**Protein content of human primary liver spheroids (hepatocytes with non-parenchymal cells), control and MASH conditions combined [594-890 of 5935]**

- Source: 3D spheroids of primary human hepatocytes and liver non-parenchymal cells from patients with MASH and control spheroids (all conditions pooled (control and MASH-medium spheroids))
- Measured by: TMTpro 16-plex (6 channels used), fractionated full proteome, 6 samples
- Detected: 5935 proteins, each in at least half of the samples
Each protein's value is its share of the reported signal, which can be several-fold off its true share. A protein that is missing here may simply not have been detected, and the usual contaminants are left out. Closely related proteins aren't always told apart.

| gene name | protein name | amount (ppm) |
| --- | --- | --- |
| CPNE3 | Copine-3 | 350 |
| TBCA | Tubulin-specific chaperone A | 350 |
| CHDH | Choline dehydrogenase, mitochondrial | 350 |
| NUDC | Nuclear migration protein nudC | 350 |
| SERPINE1 | Plasminogen activator inhibitor 1 | 340 |
| ERLIN1 | Erlin-1 | 340 |
| CYB5A | Cytochrome b5 | 340 |
| PHGDH | D-3-phosphoglycerate dehydrogenase | 340 |
| ADH6 | Alcohol dehydrogenase 6 | 340 |
| PGM2 | Phosphopentomutase | 340 |
| DNAJA1 | DnaJ homolog subfamily A member 1 | 340 |
| TMT1B | Thiol S-methyltransferase TMT1B | 340 |
| HSD17B13 | 17-beta-hydroxysteroid dehydrogenase 13 | 340 |
| HSD17B6 | 17-beta-hydroxysteroid dehydrogenase type 6 | 340 |
| DLD | Dihydrolipoyl dehydrogenase, mitochondrial | 340 |
| GGH | Gamma-glutamyl hydrolase | 340 |
| PKP2 | Plakophilin-2 | 340 |
| CYP2C9 | Cytochrome P450 2C9 | 340 |
| RAB10 | Ras-related protein Rab-10 | 340 |
| ILVBL | 2-hydroxyacyl-CoA lyase 2 | 340 |
| ITGB1 | Integrin beta-1 | 340 |
| ESYT1 | Extended synaptotagmin-1 | 340 |
| VARS1 | Valine--tRNA ligase | 330 |
| UGT2B7 | UDP-glucuronosyltransferase 2B7 | 330 |
| EML4 | Echinoderm microtubule-associated protein-like 4 | 330 |
| LACTB2 | Endoribonuclease LACTB2 | 330 |
| COL3A1 | Collagen alpha-1(III) chain | 330 |
| PITRM1 | Presequence protease, mitochondrial | 330 |
| TJP2 | Tight junction protein 2 | 330 |
| RAB7A | Ras-related protein Rab-7a | 330 |
| MOGS | Mannosyl-oligosaccharide glucosidase | 330 |
| SUCLA2 | Succinate--CoA ligase [ADP-forming] subunit beta, mitochondrial | 330 |
| MLEC | Malectin | 330 |
| SRSF2 | Serine/arginine-rich splicing factor 2 | 330 |
| SPTBN4 | Spectrin beta chain, non-erythrocytic 4 | 330 |
| ACAD9 | Complex I assembly factor ACAD9, mitochondrial | 330 |
| ANXA1 | Annexin A1 | 330 |
| SNRNP200 | U5 small nuclear ribonucleoprotein 200 kDa helicase | 330 |
| FTL | Ferritin light chain | 330 |
| JUP | Junction plakoglobin | 330 |
| PFKL | ATP-dependent 6-phosphofructokinase, liver type | 330 |
| H2AX | Histone H2AX | 330 |
| CYB5R1 | NADH-cytochrome b5 reductase 1 | 330 |
| PSMB1 | Proteasome subunit beta type-1 | 330 |
| FBLN2 | Fibulin-2 | 330 |
| RAD23B | UV excision repair protein RAD23 homolog B | 330 |
| SAMM50 | Sorting and assembly machinery component 50 homolog | 320 |
| EIF2S3/EIF2S3B | Eukaryotic translation initiation factor 2 subunit 3 | 320 |
| SLC25A18 | Mitochondrial glutamate carrier 2 | 320 |
| FLNC | Filamin-C | 320 |
| PSMA7 | Proteasome subunit alpha type-7 | 320 |
| MLYCD | Malonyl-CoA decarboxylase, mitochondrial | 320 |
| PAPSS2 | Bifunctional 3'-phosphoadenosine 5'-phosphosulfate synthase 2 | 320 |
| QPRT | Nicotinate-nucleotide pyrophosphorylase [carboxylating] | 320 |
| ILK | Scaffold protein ILK | 320 |
| SPCS2 | Signal peptidase complex subunit 2 | 320 |
| STAT1 | Signal transducer and activator of transcription 1-alpha/beta | 320 |
| TRIM25 | E3 ubiquitin/ISG15 ligase TRIM25 | 320 |
| PMFBP1 | Polyamine-modulated factor 1-binding protein 1 | 320 |
| UQCRB | Cytochrome b-c1 complex subunit 7 | 320 |
| PSMC1 | 26S proteasome regulatory subunit 4 | 320 |
| PSMD6 | 26S proteasome non-ATPase regulatory subunit 6 | 320 |
| ACSS3 | Acyl-CoA synthetase short-chain family member 3, mitochondrial | 320 |
| TECR | Very-long-chain enoyl-CoA reductase | 320 |
| GALK1 | Galactokinase | 320 |
| OSBP | Oxysterol-binding protein 1 | 310 |
| CCDC47 | PAT complex subunit CCDC47 | 310 |
| RCN1 | Reticulocalbin-1 | 310 |
| PDIA5 | Protein disulfide-isomerase A5 | 310 |
| AGXT2 | Alanine--glyoxylate aminotransferase 2, mitochondrial | 310 |
| PCCB | Propionyl-CoA carboxylase beta chain, mitochondrial | 310 |
| SLC25A4 | ADP/ATP translocase 1 | 310 |
| NOMO1 | BOS complex subunit NOMO1 | 310 |
| GFM1 | Elongation factor G, mitochondrial | 310 |
| RPL7 | Large ribosomal subunit protein uL30 | 310 |
| BDH1 | D-beta-hydroxybutyrate dehydrogenase, mitochondrial | 310 |
| UBR4 | E3 ubiquitin-protein ligase UBR4 | 310 |
| OPA1 | Dynamin-like GTPase OPA1, mitochondrial | 310 |
| CRYL1 | Lambda-crystallin homolog | 310 |
| ERP29 | Endoplasmic reticulum resident protein 29 | 310 |
| HUWE1 | E3 ubiquitin-protein ligase HUWE1 | 310 |
| AP2B1 | AP-2 complex subunit beta | 310 |
| LTA4H | Leukotriene A-4 hydrolase | 310 |
| MTDH | Protein LYRIC | 310 |
| FGL1 | Fibrinogen-like protein 1 | 310 |
| CYP3A4 | Cytochrome P450 3A4 | 310 |
| TMED2 | Transmembrane emp24 domain-containing protein 2 | 310 |
| RPS27L | Ribosomal protein eS27-like | 310 |
| RPL5 | Large ribosomal subunit protein uL18 | 310 |
| MYDGF | Myeloid-derived growth factor | 310 |
| HSD17B12 | Very-long-chain 3-oxoacyl-CoA reductase | 310 |
| OPLAH | 5-oxoprolinase | 310 |
| CYP2C19 | Cytochrome P450 2C19 | 300 |
| CYP2C8 | Cytochrome P450 2C8 | 300 |
| NHERF1 | Na(+)/H(+) exchange regulatory cofactor NHE-RF1 | 300 |
| FLOT2 | Flotillin-2 | 300 |
| RAB6A | Ras-related protein Rab-6A | 300 |
| RPS18 | Small ribosomal subunit protein uS13 | 300 |
| PECR | Peroxisomal trans-2-enoyl-CoA reductase | 300 |
| USP9X | Ubiquitin carboxyl-terminal hydrolase 9X | 300 |
| PGRMC1 | Membrane-associated progesterone receptor component 1 | 300 |
| ILF3 | Interleukin enhancer-binding factor 3 | 300 |
| H1-0 | Histone H1.0 | 300 |
| PON1 | Serum paraoxonase/arylesterase 1 | 300 |
| ST6GAL1 | Beta-galactoside alpha-2,6-sialyltransferase 1 | 300 |
| APRT | Adenine phosphoribosyltransferase | 300 |
| ASGR1 | Asialoglycoprotein receptor 1 | 300 |
| BCKDK | Branched-chain alpha-ketoacid dehydrogenase kinase | 300 |
| NIT2 | Omega-amidase NIT2 | 300 |
| TJP1 | Tight junction protein 1 | 300 |
| SET/SETSIP | Protein SET | 300 |
| UTRN | Utrophin | 300 |
| DHRS4 | Dehydrogenase/reductase SDR family member 4 | 300 |
| PSMD14 | 26S proteasome non-ATPase regulatory subunit 14 | 300 |
| TPP1 | Tripeptidyl-peptidase 1 | 290 |
| PSMC2 | 26S proteasome regulatory subunit 7 | 290 |
| UFL1 | E3 UFM1-protein ligase 1 | 290 |
| LMNB2 | Lamin-B2 | 290 |
| PRG4 | Proteoglycan 4 | 290 |
| HAL | Histidine ammonia-lyase | 290 |
| NDUFA10 | NADH dehydrogenase [ubiquinone] 1 alpha subcomplex subunit 10, mitochondrial | 290 |
| RPLP0 | Large ribosomal subunit protein uL10 | 290 |
| ALDOC | Fructose-bisphosphate aldolase C | 290 |
| SFN | 14-3-3 protein sigma | 290 |
| AP2M1 | AP-2 complex subunit mu | 290 |
| TXNRD2 | Thioredoxin reductase 2, mitochondrial | 290 |
| CSDE1 | Cold shock domain-containing protein E1 | 290 |
| PSMA3 | Proteasome subunit alpha type-3 | 290 |
| LMNB1 | Lamin-B1 | 290 |
| MMAA | Methylmalonic aciduria type A protein, mitochondrial | 290 |
| DDAH1 | N(G),N(G)-dimethylarginine dimethylaminohydrolase 1 | 290 |
| MPST | 3-mercaptopyruvate sulfurtransferase | 290 |
| LACTB | Serine beta-lactamase-like protein LACTB, mitochondrial | 290 |
| CLPX | ATP-dependent clpX-like chaperone, mitochondrial | 280 |
| MCCC2 | Methylcrotonoyl-CoA carboxylase beta chain, mitochondrial | 280 |
| RPL32 | Large ribosomal subunit protein eL32 | 280 |
| ANXA11 | Annexin A11 | 280 |
| VAPB | Vesicle-associated membrane protein-associated protein B/C | 280 |
| MYLK | Myosin light chain kinase, smooth muscle | 280 |
| FKBP3 | Peptidyl-prolyl cis-trans isomerase FKBP3 | 280 |
| DDX5 | Probable ATP-dependent RNA helicase DDX5 | 280 |
| PSMD12 | 26S proteasome non-ATPase regulatory subunit 12 | 280 |
| MT-CO3 | Cytochrome c oxidase subunit 3 | 280 |
| ACOT9 | Acyl-coenzyme A thioesterase 9, mitochondrial | 280 |
| TIMM44 | Mitochondrial import inner membrane translocase subunit TIM44 | 280 |
| AFG3L2 | Mitochondrial inner membrane m-AAA protease component AFG3L2 | 280 |
| SERPINA3 | Alpha-1-antichymotrypsin | 280 |
| RPS25 | Small ribosomal subunit protein eS25 | 280 |
| NDUFC2/NDUFC2-KCTD14 | NADH dehydrogenase [ubiquinone] 1 subunit C2 | 280 |
| SRSF6 | Serine/arginine-rich splicing factor 6 | 280 |
| PON2 | Serum paraoxonase/arylesterase 2 | 280 |
| EIF3L | Eukaryotic translation initiation factor 3 subunit L | 280 |
| OCIAD1 | OCIA domain-containing protein 1 | 280 |
| RPS20 | Small ribosomal subunit protein uS10 | 280 |
| CAPZB | F-actin-capping protein subunit beta | 280 |
| RPL7A | Large ribosomal subunit protein eL8 | 280 |
| C4BPA | C4b-binding protein alpha chain | 280 |
| MARS1 | Methionine--tRNA ligase, cytoplasmic | 280 |
| IARS1 | Isoleucine--tRNA ligase, cytoplasmic | 280 |
| PON3 | Serum paraoxonase/lactonase 3 | 280 |
| MFGE8 | Lactadherin | 280 |
| ADAR | Double-stranded RNA-specific adenosine deaminase | 280 |
| GSPT1 | Eukaryotic peptide chain release factor GTP-binding subunit ERF3A | 280 |
| MYOF | Myoferlin | 270 |
| FAHD1 | Oxaloacetate tautomerase FAHD1, mitochondrial | 270 |
| RPS26/RPS26P11 | Small ribosomal subunit protein eS26 | 270 |
| C5 | Complement C5 | 270 |
| PALLD | Palladin | 270 |
| HDGF | Hepatoma-derived growth factor | 270 |
| PPP1R7 | Protein phosphatase 1 regulatory subunit 7 | 270 |
| RPS11 | Small ribosomal subunit protein uS17 | 270 |
| GALNT2 | Polypeptide N-acetylgalactosaminyltransferase 2 | 270 |
| ST13/ST13P5/ST13P4 | Hsc70-interacting protein | 270 |
| CAPN1 | Calpain-1 catalytic subunit | 270 |
| ACAT2 | Acetyl-CoA acetyltransferase, cytosolic | 270 |
| NDUFS1 | NADH-ubiquinone oxidoreductase 75 kDa subunit, mitochondrial | 270 |
| RPSA | Small ribosomal subunit protein uS2 | 270 |
| GUSB | Beta-glucuronidase | 270 |
| GPX1 | Glutathione peroxidase 1 | 270 |
| BPHL | Serine hydrolase BPHL | 270 |
| YWHAB | 14-3-3 protein beta/alpha | 270 |
| YWHAH | 14-3-3 protein eta | 270 |
| ACSF2 | Medium-chain acyl-CoA ligase ACSF2, mitochondrial | 270 |
| ACSM5 | Acyl-coenzyme A synthetase ACSM5, mitochondrial | 270 |
| ATP2B4 | Plasma membrane calcium-transporting ATPase 4 | 260 |
| COL6A1 | Collagen alpha-1(VI) chain | 260 |
| LDHB | L-lactate dehydrogenase B chain | 260 |
| DDB1 | DNA damage-binding protein 1 | 260 |
| RAB11B | Ras-related protein Rab-11B | 260 |
| DHCR24 | Delta(24)-sterol reductase | 260 |
| SEPTIN11 | Septin-11 | 260 |
| ARHGDIA | Rho GDP-dissociation inhibitor 1 | 260 |
| SRSF1 | Serine/arginine-rich splicing factor 1 | 260 |
| DNM2 | Dynamin-2 | 260 |
| FLOT1 | Flotillin-1 | 260 |
| EPS8L2 | Epidermal growth factor receptor kinase substrate 8-like protein 2 | 260 |
| SULT2A1 | Sulfotransferase 2A1 | 260 |
| PLIN3 | Perilipin-3 | 260 |
| HNRNPA1/HNRNPA1L3 | Heterogeneous nuclear ribonucleoprotein A1 | 260 |
| ARPC4 | Actin-related protein 2/3 complex subunit 4 | 260 |
| PSMB7 | Proteasome subunit beta type-7 | 260 |
| LDHD | Probable D-lactate dehydrogenase, mitochondrial | 260 |
| LIMS1 | LIM and senescent cell antigen-like-containing domain protein 1 | 260 |
| IVD | Isovaleryl-CoA dehydrogenase, mitochondrial | 260 |
| RPL10A | Large ribosomal subunit protein uL1 | 260 |
| HP1BP3 | Heterochromatin protein 1-binding protein 3 | 260 |
| GC | Vitamin D-binding protein | 260 |
| QARS1 | Glutamine--tRNA ligase | 260 |
| DYSF | Dysferlin | 260 |
| PCYT2 | Ethanolamine-phosphate cytidylyltransferase | 260 |
| PDLIM1 | PDZ and LIM domain protein 1 | 260 |
| EIF4B | Eukaryotic translation initiation factor 4B | 250 |
| MAGT1 | Dolichyl-diphosphooligosaccharide--protein glycosyltransferase subunit MAGT1 | 250 |
| NPEPPS | Puromycin-sensitive aminopeptidase | 250 |
| HIP1R | Huntingtin-interacting protein 1-related protein | 250 |
| RAD50 | DNA repair protein RAD50 | 250 |
| NSFL1C | NSFL1 cofactor p47 | 250 |
| OLA1 | Obg-like ATPase 1 | 250 |
| CEP131 | Centrosomal protein of 131 kDa | 250 |
| ATP6V1A | V-type proton ATPase catalytic subunit A | 250 |
| ARHGAP1 | Rho GTPase-activating protein 1 | 250 |
| PXMP2 | Peroxisomal membrane protein 2 | 250 |
| NARS1 | Asparagine--tRNA ligase, cytoplasmic | 250 |
| MATR3 | Matrin-3 | 250 |
| SHTN1 | Shootin-1 | 250 |
| PAFAH1B1 | Platelet-activating factor acetylhydrolase IB subunit beta | 250 |
| PMM2 | Phosphomannomutase 2 | 250 |
| SORBS1 | Sorbin and SH3 domain-containing protein 1 | 250 |
| UPB1 | Beta-ureidopropionase | 250 |
| LRRFIP1 | Leucine-rich repeat flightless-interacting protein 1 | 250 |
| AP1G1 | AP-1 complex subunit gamma-1 | 250 |
| DPP4 | Dipeptidyl peptidase 4 | 250 |
| CP | Ceruloplasmin | 250 |
| SEL1L | Protein sel-1 homolog 1 | 250 |
| DYNLL1 | Dynein light chain 1, cytoplasmic | 250 |
| CFH | Complement factor H | 250 |
| EIF2S1 | Eukaryotic translation initiation factor 2 subunit 1 | 250 |
| NDUFA9 | NADH dehydrogenase [ubiquinone] 1 alpha subcomplex subunit 9, mitochondrial | 250 |
| PRPF8 | Pre-mRNA-processing-splicing factor 8 | 240 |
| MIA2 | Melanoma inhibitory activity protein 2 | 240 |
| AFDN | Afadin | 240 |
| A1CF | APOBEC1 complementation factor | 240 |
| GLO1 | Lactoylglutathione lyase | 240 |
| AP2A1 | AP-2 complex subunit alpha-1 | 240 |
| ARPC5 | Actin-related protein 2/3 complex subunit 5 | 240 |
| TUBB | Tubulin beta chain | 240 |
| RPL35 | Large ribosomal subunit protein uL29 | 240 |
| CDC42 | Cell division control protein 42 homolog | 240 |
| PTMS | Parathymosin | 240 |
| SRPRB | Signal recognition particle receptor subunit beta | 240 |
| TAGLN | Transgelin | 240 |
| ACSL4 | Long-chain-fatty-acid--CoA ligase 4 | 240 |
| RPL36AL | Ribosomal protein eL42-like | 240 |
| UAP1 | UDP-N-acetylhexosamine pyrophosphorylase | 240 |
| ITGA1 | Integrin alpha-1 | 240 |
| HK1 | Hexokinase-1 | 240 |
| PRKAR1A | cAMP-dependent protein kinase type I-alpha regulatory subunit | 240 |
| SULT1B1 | Sulfotransferase 1B1 | 240 |
| DCTN2 | Dynactin subunit 2 | 240 |
| SEC63 | Translocation protein SEC63 homolog | 240 |
| ARPC1B | Actin-related protein 2/3 complex subunit 1B | 240 |
| UQCRFS1/UQCRFS1P1 | Cytochrome b-c1 complex subunit Rieske, mitochondrial | 240 |
| TMT1A | Thiol S-methyltransferase TMT1A | 240 |
| SERPINB1 | Leukocyte elastase inhibitor | 240 |
| IMPDH2 | Inosine-5'-monophosphate dehydrogenase 2 | 240 |
| ACBD5 | Acyl-CoA-binding domain-containing protein 5 | 240 |
| RPS8 | Small ribosomal subunit protein eS8 | 240 |
| EIF3B | Eukaryotic translation initiation factor 3 subunit B | 230 |
| ITGAV | Integrin alpha-V | 230 |
| HPGD | 15-hydroxyprostaglandin dehydrogenase [NAD(+)] | 230 |
| PSMD8 | 26S proteasome non-ATPase regulatory subunit 8 | 230 |
| SF3B2 | Splicing factor 3B subunit 2 | 230 |
| SSBP1 | Single-stranded DNA-binding protein, mitochondrial | 230 |
| DPP3 | Dipeptidyl peptidase 3 | 230 |
| ACTR3 | Actin-related protein 3 | 230 |
| ERAP1 | Endoplasmic reticulum aminopeptidase 1 | 230 |
| PCBD1 | Pterin-4-alpha-carbinolamine dehydratase | 230 |
| PGAM5 | Serine/threonine-protein phosphatase PGAM5, mitochondrial | 230 |
| DNAJB11 | DnaJ homolog subfamily B member 11 | 230 |
| CHMP4A | Charged multivesicular body protein 4a | 230 |
| HACL1 | 2-hydroxyacyl-CoA lyase 1 | 230 |
| USP14 | Ubiquitin carboxyl-terminal hydrolase 14 | 230 |
| COX5B | Cytochrome c oxidase subunit 5B, mitochondrial | 230 |
| VAT1 | Synaptic vesicle membrane protein VAT-1 homolog | 230 |
| LMO7 | LIM domain only protein 7 | 230 |
| GNAI2 | Guanine nucleotide-binding protein G(i) subunit alpha-2 | 230 |
| PHYH | Phytanoyl-CoA dioxygenase, peroxisomal | 230 |
| ACTR2 | Actin-related protein 2 | 230 |
| ATP5F1E/ATP5F1EP2 | ATP synthase F(1) complex subunit epsilon, mitochondrial | 230 |
| IDH3A | Isocitrate dehydrogenase [NAD] subunit alpha, mitochondrial | 230 |
| G6PD | Glucose-6-phosphate 1-dehydrogenase | 230 |
| UGT1A4 | UDP-glucuronosyltransferase 1A4 | 230 |
| ISOC1 | Isochorismatase domain-containing protein 1 | 230 |
| EIF5 | Eukaryotic translation initiation factor 5 | 230 |
| SCAMP2 | Secretory carrier-associated membrane protein 2 | 230 |
| ACSL3 | Fatty acid CoA ligase Acsl3 | 230 |
| POSTN | Periostin | 220 |